# Rattus norvegicus Stk17b – Serine/threonine-protein kinase 17B [Q91XS8]

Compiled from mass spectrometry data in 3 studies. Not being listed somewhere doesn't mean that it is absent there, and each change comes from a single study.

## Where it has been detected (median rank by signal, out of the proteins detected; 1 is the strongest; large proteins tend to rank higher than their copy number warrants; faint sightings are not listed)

• spermatocytes — #1800 of 4300 (1 study)
• NR8383 cells — #2300 of 6000 (1 study)
• thymus — #2000 of 3800 (1 study)